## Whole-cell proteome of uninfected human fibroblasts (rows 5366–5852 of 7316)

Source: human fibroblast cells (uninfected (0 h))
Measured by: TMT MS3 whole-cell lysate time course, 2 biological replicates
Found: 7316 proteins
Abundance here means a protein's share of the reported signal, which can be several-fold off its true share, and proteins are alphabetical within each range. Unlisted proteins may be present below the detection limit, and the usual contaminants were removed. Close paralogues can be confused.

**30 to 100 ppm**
gene	protein_name
ADAM15	Disintegrin and metalloproteinase domain-containing protein 15
ARK2N	Protein ARK2N
BCL7B	B-cell CLL/lymphoma 7 protein family member B
BRMS1	Breast cancer metastasis-suppressor 1
C2orf69	Mitochondrial protein C2orf69
CAB39L	Calcium-binding protein 39-like
CASKIN1	Caskin-1
CDKN1A	Cyclin-dependent kinase inhibitor 1
COMP	Cartilage oligomeric matrix protein
COX6C	Cytochrome c oxidase subunit 6C
CXorf38	Uncharacterized protein CXorf38
DCBLD2	Discoidin, CUB and LCCL domain-containing protein 2
DNASE2	Deoxyribonuclease-2-alpha
ERGIC2	Endoplasmic reticulum-Golgi intermediate compartment protein 2
FBXO28	F-box only protein 28
FOCAD	Focadhesin
FOXRED1	FAD-dependent oxidoreductase domain-containing protein 1
GARRE1	Granule associated Rac and RHOG effector protein 1
GATB	Glutamyl-tRNA(Gln) amidotransferase subunit B, mitochondrial
GON4L	GON-4-like protein
GREM2	Gremlin-2
GTPBP6	Putative GTP-binding protein 6
HACD1	Very-long-chain (3R)-3-hydroxyacyl-CoA dehydratase 1
HGFAC	Hepatocyte growth factor activator serine protease
HIRA	Protein HIRA
KDM5A	Lysine-specific demethylase 5A
KIFC3	Kinesin-like protein KIFC3
LCMT2	tRNA wybutosine-synthesizing protein 4
LYPLA1	Acyl-protein thioesterase 1
LYPLAL1	Lysophospholipase-like protein 1
MAEA	E3 ubiquitin-protein transferase MAEA
MAN2B2	Epididymis-specific alpha-mannosidase
MANBA	Beta-mannosidase
MECR	Enoyl-[acyl-carrier-protein] reductase, mitochondrial
MED21	Mediator of RNA polymerase II transcription subunit 21
MICOS13	MICOS complex subunit MIC13
MID1	E3 ubiquitin-protein ligase Midline-1
MIEN1	Migration and invasion enhancer 1
MIF4GD	MIF4G domain-containing protein
MRPS21	Small ribosomal subunit protein bS21m
MSL1	Male-specific lethal 1 homolog
NDST1	Bifunctional heparan sulfate N-deacetylase/N-sulfotransferase 1
NDUFAF1	Complex I intermediate-associated protein 30, mitochondrial
NEB	Nebulin
NFKBIA	NF-kappa-B inhibitor alpha
NUDT2	Bis(5'-nucleosyl)-tetraphosphatase [asymmetrical]
NYNRIN	Protein NYNRIN
ORC2	Origin recognition complex subunit 2
PCIF1	mRNA (2'-O-methyladenosine-N(6)-)-methyltransferase
PIP4K2C	Phosphatidylinositol 5-phosphate 4-kinase type-2 gamma
PLA2G15	Lysosomal phospholipase A and acyltransferase
POM121C	Nuclear envelope pore membrane protein POM 121C
POP4	Ribonuclease P protein subunit p29
PPP1CC	Serine/threonine-protein phosphatase PP1-gamma catalytic subunit
PPP2CA	Serine/threonine-protein phosphatase 2A catalytic subunit alpha isoform
PRKAB1	5'-AMP-activated protein kinase subunit beta-1
RAB11FIP1	Rab11 family-interacting protein 1
RGS12	Regulator of G-protein signaling 12
RPP38	Ribonuclease P protein subunit p38
SHMT1	Serine hydroxymethyltransferase, cytosolic
SYTL4	Synaptotagmin-like protein 4
TATDN2	3'-5' RNA nuclease TATDN2
TBC1D22B	TBC1 domain family member 22B
TMEM30A	Cell cycle control protein 50A
TRAPPC3	Trafficking protein particle complex subunit 3
TRAPPC6B	Trafficking protein particle complex subunit 6B
TRIM22	E3 ubiquitin-protein ligase TRIM22
TSPAN31	Tetraspanin-31
UBE2E3	Ubiquitin-conjugating enzyme E2 E3
UQCRQ	Cytochrome b-c1 complex subunit 8
UXT	Protein UXT
WDR4	tRNA (guanine-N(7)-)-methyltransferase non-catalytic subunit WDR4
WWP2	NEDD4-like E3 ubiquitin-protein ligase WWP2
ZBTB10	Zinc finger and BTB domain-containing protein 10
ZNG1A	Zinc-regulated GTPase metalloprotein activator 1A

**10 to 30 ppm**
gene_name	protein_name
AAR2	Protein AAR2 homolog
ABCB10	ATP-binding cassette sub-family B member 10, mitochondrial
ABCB8	Mitochondrial potassium channel ATP-binding subunit
ABCC3	ATP-binding cassette sub-family C member 3
ACACB	Acetyl-CoA carboxylase 2
ACTR8	Actin-related protein 8
ACYP2	Acylphosphatase-2
ADAMTS7	A disintegrin and metalloproteinase with thrombospondin motifs 7
ADIRF	Adipogenesis regulatory factor
ADNP2	Activity-dependent neuroprotector homeobox protein 2
AHR	Aryl hydrocarbon receptor
AKAP6	A-kinase anchor protein 6
AMDHD2	N-acetylglucosamine-6-phosphate deacetylase
ANGEL2	Protein angel homolog 2
ANGPTL2	Angiopoietin-related protein 2
ANK3	Ankyrin-3
AP3M2	AP-3 complex subunit mu-2
AP4B1	AP-4 complex subunit beta-1
AP5S1	AP-5 complex subunit sigma-1
APBA1	Amyloid-beta A4 precursor protein-binding family A member 1
APOE	Apolipoprotein E
ARHGAP26	Rho GTPase-activating protein 26
ARL15	ADP-ribosylation factor-like protein 15
ARL6IP1	ADP-ribosylation factor-like protein 6-interacting protein 1
ARL8A	ADP-ribosylation factor-like protein 8A
ASB1	Ankyrin repeat and SOCS box protein 1
ASF1A	Histone chaperone ASF1A
ASH1L	Histone-lysine N-methyltransferase ASH1L
ATF7	Cyclic AMP-dependent transcription factor ATF-7
ATP5F1D	ATP synthase F(1) complex subunit delta, mitochondrial
ATP5IF1	ATPase inhibitor, mitochondrial
ATP6AP2	Renin receptor
ATXN7L3	Ataxin-7-like protein 3
AVL9	Late secretory pathway protein AVL9 homolog
AXIN1	Axin-1
B4GAT1	Beta-1,4-glucuronyltransferase 1
BID	BH3-interacting domain death agonist
BNC2	Zinc finger protein basonuclin-2
BOLA3	BolA-like protein 3
BRD1	Bromodomain-containing protein 1
BTBD2	BTB/POZ domain-containing protein 2
C19orf25	UPF0449 protein C19orf25
C1S	Complement C1s subcomponent
C4A	Complement C4-A
CA8	Carbonic anhydrase-related protein
CACUL1	CDK2-associated and cullin domain-containing protein 1
CBLB	E3 ubiquitin-protein ligase CBL-B
CCDC127	Coiled-coil domain-containing protein 127
CCDC18	Coiled-coil domain-containing protein 18
CCDC32	Coiled-coil domain-containing protein 32
CCDC90B	Coiled-coil domain-containing protein 90B, mitochondrial
CCND1	G1/S-specific cyclin-D1
CCNL1	Cyclin-L1
CDC42EP2	Cdc42 effector protein 2
CDC42EP5	Cdc42 effector protein 5
CDCA2	Cell division cycle-associated protein 2
CDK14	Cyclin-dependent kinase 14
CDK2AP2	Cyclin-dependent kinase 2-associated protein 2
CDR2	Cerebellar degeneration-related protein 2
CEBPG	CCAAT/enhancer-binding protein gamma
CEP112	Centrosomal protein of 112 kDa
CHD5	Chromodomain-helicase-DNA-binding protein 5
CHUK	Inhibitor of nuclear factor kappa-B kinase subunit alpha
CHURC1	Protein Churchill
CIAO3	Cytosolic iron-sulfur assembly component 3
CINP	Cyclin-dependent kinase 2-interacting protein
CLASRP	CLK4-associating serine/arginine rich protein
CLCN3	H(+)/Cl(-) exchange transporter 3
CLEC3B	Tetranectin
CNTRL	Centriolin
CNTROB	Centrobin
COMMD2	COMM domain-containing protein 2
COMMD6	COMM domain-containing protein 6
COX17	Cytochrome c oxidase copper chaperone
CREB3L1	Cyclic AMP-responsive element-binding protein 3-like protein 1
CRIP2	Cysteine-rich protein 2
CTH	Cystathionine gamma-lyase
CUTC	Copper homeostasis protein cutC homolog
CYB5B	Cytochrome b5 type B
CYGB	Cytoglobin
CYP27A1	Sterol 26-hydroxylase, mitochondrial
DAAM2	Disheveled-associated activator of morphogenesis 2
DAXX	Death domain-associated protein 6
DCAKD	Dephospho-CoA kinase domain-containing protein
DCUN1D3	DCN1-like protein 3
DCUN1D4	DCN1-like protein 4
DDA1	DET1- and DDB1-associated protein 1
DGUOK	Deoxyguanosine kinase, mitochondrial
DHX33	ATP-dependent RNA helicase DHX33
DHX35	Probable ATP-dependent RNA helicase DHX35
DHX40	Probable ATP-dependent RNA helicase DHX40
DIXDC1	Dixin
DNAJB2	DnaJ homolog subfamily B member 2
DNAJC14	DnaJ homolog subfamily C member 14
DNAL1	Dynein axonemal light chain 1
DPH1	2-(3-amino-3-carboxypropyl)histidine synthase subunit 1
DUS2	tRNA-dihydrouridine(20) synthase [NAD(P)+]-like
E2F3	Transcription factor E2F3
EDRF1	Erythroid differentiation-related factor 1
EFCAB14	EF-hand calcium-binding domain-containing protein 14
EIF1AD	Probable RNA-binding protein EIF1AD
EIF4EBP1	Eukaryotic translation initiation factor 4E-binding protein 1
ELF1	ETS-related transcription factor Elf-1
ELF2	ETS-related transcription factor Elf-2
ELOVL1	Very long chain fatty acid elongase 1
ENPP2	Autotaxin
ENTPD4	Ectonucleoside triphosphate diphosphohydrolase 4
EPB41L5	Band 4.1-like protein 5
ERCC1	DNA excision repair protein ERCC-1
ERF	ETS domain-containing transcription factor ERF
ETV6	Transcription factor ETV6
EXOSC1	Exosome complex component CSL4
FAM171A1	Protein FAM171A1
FAM20B	Glycosaminoglycan xylosylkinase
FAM20C	Extracellular serine/threonine protein kinase FAM20C
FAM76A	Protein FAM76A
FAR2	Fatty acyl-CoA reductase 2
FAU	Ubiquitin-like FUBI-ribosomal protein eS30 fusion protein
FGF1	Fibroblast growth factor 1
FIG4	Polyphosphoinositide phosphatase
FOSB	Protein FosB
FOXC1	Forkhead box protein C1
FOXP1	Forkhead box protein P1
FRY	Protein furry homolog
GAB2	GRB2-associated-binding protein 2
GABARAPL2	Gamma-aminobutyric acid receptor-associated protein-like 2
GAN	Gigaxonin
GDAP2	Ganglioside-induced differentiation-associated protein 2
GDE1	Glycerophosphodiester phosphodiesterase 1
GEMIN6	Gem-associated protein 6
GET4	Golgi to ER traffic protein 4 homolog
GGA3	ADP-ribosylation factor-binding protein GGA3
GGNBP2	Gametogenetin-binding protein 2
GLTP	Glycolipid transfer protein
GM2A	Ganglioside GM2 activator
GMEB2	Glucocorticoid modulatory element-binding protein 2
GNAI1	Guanine nucleotide-binding protein G(i) subunit alpha-1
GNB2	Guanine nucleotide-binding protein G(I)/G(S)/G(T) subunit beta-2
GORASP1	Golgi reassembly-stacking protein 1
GPD1L	Glycerol-3-phosphate dehydrogenase 1-like protein
GPR107	Protein GPR107
GPR89A	Golgi pH regulator A
GPT2	Alanine aminotransferase 2
GRAMD1B	Protein Aster-B
GSPT2	Eukaryotic peptide chain release factor GTP-binding subunit ERF3B
GSTZ1	Maleylacetoacetate isomerase
HACL1	2-hydroxyacyl-CoA lyase 1
HDAC3	Histone deacetylase 3
HEG1	Protein HEG homolog 1
HERPUD1	Homocysteine-responsive endoplasmic reticulum-resident ubiquitin-like domain member 1 protein
HIVEP1	Zinc finger protein 40
HMGN3	High mobility group nucleosome-binding domain-containing protein 3
HRAS	GTPase HRas
HSDL1	Inactive hydroxysteroid dehydrogenase-like protein 1
HYCC1	Hyccin
ICMT	Protein-S-isoprenylcysteine O-methyltransferase
ID1	DNA-binding protein inhibitor ID-1
IFT20	Intraflagellar transport protein 20 homolog
IGFBP5	Insulin-like growth factor-binding protein 5
IMPACT	Protein IMPACT
ING1	Inhibitor of growth protein 1
ING3	Inhibitor of growth protein 3
ISCU	Iron-sulfur cluster assembly enzyme ISCU
ITGA8	Integrin alpha-8
JADE2	E3 ubiquitin-protein ligase Jade-2
JAGN1	Protein jagunal homolog 1
JOSD2	Josephin-2
JUNB	Transcription factor JunB
KANSL1	KAT8 regulatory NSL complex subunit 1
KCNMA1	Calcium-activated potassium channel subunit alpha-1
KDM2B	Lysine-specific demethylase 2B
KDM3A	Lysine-specific demethylase 3A
KHDC4	KH homology domain-containing protein 4
KHNYN	Protein KHNYN
KIF18A	Kinesin-like protein KIF18A
KLHL11	Kelch-like protein 11
KLHL20	Kelch-like protein 20
KLHL21	Kelch-like protein 21
LAMP2	Lysosome-associated membrane glycoprotein 2
LARP1B	La-related protein 1B
LATS1	Serine/threonine-protein kinase LATS1
LGALSL	Galectin-related protein
LIMK1	LIM domain kinase 1
LIN52	Protein lin-52 homolog
LPIN2	Phosphatidate phosphatase LPIN2
LPXN	Leupaxin
LRRC8D	Volume-regulated anion channel subunit LRRC8D
LRRC8E	Volume-regulated anion channel subunit LRRC8E
LTO1	Protein LTO1 homolog
LYST	Lysosomal-trafficking regulator
LZTR1	Leucine-zipper-like transcriptional regulator 1
MAFG	Transcription factor MafG
MAGI3	Membrane-associated guanylate kinase, WW and PDZ domain-containing protein 3
MAIP1	m-AAA protease-interacting protein 1, mitochondrial
MAML1	Mastermind-like protein 1
MANBAL	Protein MANBAL
MAP2	Microtubule-associated protein 2
MARCHF5	E3 ubiquitin-protein ligase MARCHF5
MAZ	Myc-associated zinc finger protein
MBLAC2	Acyl-coenzyme A thioesterase MBLAC2
MBOAT1	Membrane-bound glycerophospholipid O-acyltransferase 1
MBOAT2	Membrane-bound glycerophospholipid O-acyltransferase 2
MED8	Mediator of RNA polymerase II transcription subunit 8
MELK	Maternal embryonic leucine zipper kinase
MEX3D	RNA-binding protein MEX3D
MFSD6	Major facilitator superfamily domain-containing protein 6
Mgu	Uroporphyrinogen-III synthase
MICU3	Calcium uptake protein 3, mitochondrial
MIS18BP1	Mis18-binding protein 1
MLF2	Myeloid leukemia factor 2
MOB3A	MOB kinase activator 3A
MOSPD1	Motile sperm domain-containing protein 1
MRPL10	Large ribosomal subunit protein uL10m
MRPL27	Large ribosomal subunit protein bL27m
MRPL28	Large ribosomal subunit protein bL28m
MRPL55	Large ribosomal subunit protein mL55
MRPS12	Small ribosomal subunit protein uS12m
MRPS18B	Small ribosomal subunit protein mS40
MRPS28	Small ribosomal subunit protein bS1m
MRPS6	Small ribosomal subunit protein bS6m
MSRB2	Methionine-R-sulfoxide reductase B2, mitochondrial
MSX2	Homeobox protein MSX-2
MTMR14	Phosphatidylinositol-3,5-bisphosphate 3-phosphatase MTMR14
MTO1	5-taurinomethyluridine-[tRNA] synthase subunit MTO1, mitochondrial
MTURN	Maturin
MYO19	Unconventional myosin-XIX
NACC2	Nucleus accumbens-associated protein 2
NAGPA	N-acetylglucosamine-1-phosphodiester alpha-N-acetylglucosaminidase
NBEAL1	Neurobeachin-like protein 1
NBR1	Next to BRCA1 gene 1 protein
NCKIPSD	NCK-interacting protein with SH3 domain
NDUFA12	NADH dehydrogenase [ubiquinone] 1 alpha subcomplex subunit 12
NDUFA6	NADH dehydrogenase [ubiquinone] 1 alpha subcomplex subunit 6
NDUFAF4	NADH dehydrogenase [ubiquinone] 1 alpha subcomplex assembly factor 4
NEGR1	Neuronal growth regulator 1
NFIA	Nuclear factor 1 A-type
NFIX	Nuclear factor 1 X-type
NFKBIL1	NF-kappa-B inhibitor-like protein 1
NFYC	Nuclear transcription factor Y subunit gamma
NOP9	Nucleolar protein 9
NOPCHAP1	NOP protein chaperone 1
NR2C1	Nuclear receptor subfamily 2 group C member 1
NRGN	Neurogranin
NSMCE2	E3 SUMO-protein ligase NSE2
NTM	Neurotrimin
NTMT1	N-terminal Xaa-Pro-Lys N-methyltransferase 1
NUDT15	Nucleotide triphosphate diphosphatase NUDT15
NUDT16	U8 snoRNA-decapping enzyme
OSMR	Oncostatin-M-specific receptor subunit beta
OSTC	Oligosaccharyltransferase complex subunit OSTC
OTUD3	OTU domain-containing protein 3
PAFAH1B2	Platelet-activating factor acetylhydrolase IB subunit alpha2
PARD3B	Partitioning defective 3 homolog B
PBX2	Pre-B-cell leukemia transcription factor 2
PCLAF	PCNA-associated factor
PDE4B	3',5'-cyclic-AMP phosphodiesterase 4B
PDE6D	Retinal rod rhodopsin-sensitive cGMP 3',5'-cyclic phosphodiesterase subunit delta
PDF	Peptide deformylase, mitochondrial
PDPK1	3-phosphoinositide-dependent protein kinase 1
PFDN4	Prefoldin subunit 4
PHF10	PHD finger protein 10
PHF21A	PHD finger protein 21A
PHF23	PHD finger protein 23
PHYKPL	5-phosphohydroxy-L-lysine phospho-lyase
PIAS3	E3 SUMO-protein ligase PIAS3
PNMA1	Paraneoplastic antigen Ma1
PNPLA8	Calcium-independent phospholipase A2-gamma
POLD4	DNA polymerase delta subunit 4
POLE4	DNA polymerase epsilon subunit 4
POLR2I	DNA-directed RNA polymerase II subunit RPB9
POLRMT	DNA-directed RNA polymerase, mitochondrial
POMT2	Protein O-mannosyl-transferase 2
PPP3R2	Calcineurin subunit B type 2
PRDM10	PR domain zinc finger protein 10
PRPF40B	Pre-mRNA-processing factor 40 homolog B
PTBP2	Polypyrimidine tract-binding protein 2
PTK2B	Protein-tyrosine kinase 2-beta
PTP4A2	Protein tyrosine phosphatase type IVA 2
QTRT2	Queuine tRNA-ribosyltransferase accessory subunit 2
R3HDM2	R3H domain-containing protein 2
RAB15	Ras-related protein Rab-15
RAB29	Ras-related protein Rab-7L1
RAB3IL1	Guanine nucleotide exchange factor for Rab-3A
RAB4A	Ras-related protein Rab-4A
RAB5B	Ras-related protein Rab-5B
RABAC1	Prenylated Rab acceptor protein 1
RAD51	DNA repair protein RAD51 homolog 1
RBL1	Retinoblastoma-like protein 1
RBM45	RNA-binding protein 45
RBM7	RNA-binding protein 7
RCAN1	Calcipressin-1
RERE	Arginine-glutamic acid dipeptide repeats protein
RIPOR2	Rho family-interacting cell polarization regulator 2
RMDN2	Regulator of microtubule dynamics protein 2
RNF115	E3 ubiquitin-protein ligase RNF115
RNF126	E3 ubiquitin-protein ligase RNF126
RNF34	E3 ubiquitin-protein ligase RNF34
RNPC3	RNA-binding region-containing protein 3
RNPS1	RNA-binding protein with serine-rich domain 1
RPAP2	Putative RNA polymerase II subunit B1 CTD phosphatase RPAP2
RPIA	Ribose-5-phosphate isomerase
RPS6KA6	Ribosomal protein S6 kinase alpha-6
RSBN1	Lysine-specific demethylase 9
S100PBP	S100P-binding protein
SAMTOR	S-adenosylmethionine sensor upstream of mTORC1
SARAF	Store-operated calcium entry-associated regulatory factor
SCML2	Sex comb on midleg-like protein 2
SDC1	Syndecan-1
SDE2	Splicing regulator SDE2
SEC14L2	SEC14-like protein 2
SEC22A	Vesicle-trafficking protein SEC22a
SELENOK	Selenoprotein K
SELENOS	Selenoprotein S
SENP8	Sentrin-specific protease 8
SERPINB2	Plasminogen activator inhibitor 2
SERPINF1	Pigment epithelium-derived factor
SHB	SH2 domain-containing adapter protein B
SHROOM2	Protein Shroom2
SIX5	Homeobox protein SIX5
SLC17A5	Sialin
SLC27A3	Long-chain fatty acid transport protein 3
SLC35G2	Solute carrier family 35 member G2
SLC39A14	Metal cation symporter ZIP14
SLC43A3	Equilibrative nucleobase transporter 1
SMURF1	E3 ubiquitin-protein ligase SMURF1
SNRPC	U1 small nuclear ribonucleoprotein C
SNX15	Sorting nexin-15
SNX19	Sorting nexin-19
SNX21	Sorting nexin-21
SNX30	Sorting nexin-30
SP1	Transcription factor Sp1
SPG7	Mitochondrial inner membrane m-AAA protease component paraplegin
SRF	Serum response factor
SRSF8	Serine/arginine-rich splicing factor 8
SSU72	RNA polymerase II subunit A C-terminal domain phosphatase SSU72
STAT5B	Signal transducer and activator of transcription 5B
STEAP1	STEAP1 protein
STX10	Syntaxin-10
STX17	Syntaxin-17
STXBP4	Syntaxin-binding protein 4
SV2A	Synaptic vesicle glycoprotein 2A
TBC1D1	TBC1 domain family member 1
TBC1D7	TBC1 domain family member 7
TECPR1	Tectonin beta-propeller repeat-containing protein 1
TELO2	Telomere length regulation protein TEL2 homolog
TFB2M	Dimethyladenosine transferase 2, mitochondrial
TGFB2	Transforming growth factor beta-2 proprotein
THBS3	Thrombospondin-3
TIMM17A	Mitochondrial import inner membrane translocase subunit Tim17-A
TLK2	Serine/threonine-protein kinase tousled-like 2
TMED3	Transmembrane emp24 domain-containing protein 3
TMEM237	Transmembrane protein 237
TMEM258	Dolichyl-diphosphooligosaccharide--protein glycosyltransferase subunit TMEM258
TMEM35A	Novel acetylcholine receptor chaperone
TMEM87B	Transmembrane protein 87B
TMTC1	Protein O-mannosyl-transferase TMTC1
TNFRSF1A	Tumor necrosis factor receptor superfamily member 1A
TNK2	Activated CDC42 kinase 1
TOR4A	Torsin-4A
TRAF1	TNF receptor-associated factor 1
TRAF3IP1	TRAF3-interacting protein 1
TRAF7	E3 ubiquitin-protein ligase TRAF7
TRAM1	Translocating chain-associated membrane protein 1
TRAPPC2	Trafficking protein particle complex subunit 2
TRERF1	Transcriptional-regulating factor 1
TRIM4	E3 ubiquitin-protein ligase TRIM4
TRIM44	Tripartite motif-containing protein 44
TRIM46	Tripartite motif-containing protein 46
TRO	Trophinin
TRPM7	Transient receptor potential cation channel subfamily M member 7
TSHZ3	Teashirt homolog 3
TSTD2	Thiosulfate sulfurtransferase/rhodanese-like domain-containing protein 2
TTI1	TELO2-interacting protein 1 homolog
TTI2	TELO2-interacting protein 2
TTN	Titin
TUBGCP5	Gamma-tubulin complex component 5
TULP3	Tubby-related protein 3
TXNL4B	Thioredoxin-like protein 4B
UBAP1	Ubiquitin-associated protein 1
UBE2L6	Ubiquitin/ISG15-conjugating enzyme E2 L6
UBL4A	Ubiquitin-like protein 4A
UCK2	Uridine-cytidine kinase 2
ULBP2	UL16-binding protein 2
USP1	Ubiquitin carboxyl-terminal hydrolase 1
VMA22	Vacuolar ATPase assembly protein VMA22
VPS13B	Intermembrane lipid transfer protein VPS13B
VPS37B	Vacuolar protein sorting-associated protein 37B
WARS2	Tryptophan--tRNA ligase, mitochondrial
WBP4	WW domain-binding protein 4
WDR19	WD repeat-containing protein 19
WDR76	WD repeat-containing protein 76
WDR81	WD repeat-containing protein 81
WDR89	WD repeat-containing protein 89
WDR91	WD repeat-containing protein 91
WLS	Protein wntless homolog
WWTR1	WW domain-containing transcription regulator protein 1
XIAP	E3 ubiquitin-protein ligase XIAP
XPR1	Solute carrier family 53 member 1
YIPF4	Protein YIPF4
ZBTB14	Zinc finger and BTB domain-containing protein 14
ZBTB33	Transcriptional regulator Kaiso
ZBTB8OS	Protein archease
ZCCHC24	Zinc finger CCHC domain-containing protein 24
ZFAND1	AN1-type zinc finger protein 1
ZMIZ1	Zinc finger MIZ domain-containing protein 1
ZNF131	Zinc finger protein 131
ZNF143	Zinc finger protein 143
ZNF362	Zinc finger protein 362
ZNF451	E3 SUMO-protein ligase ZNF451
ZNF532	Zinc finger protein 532
ZNF592	Zinc finger protein 592
ZNF787	Zinc finger protein 787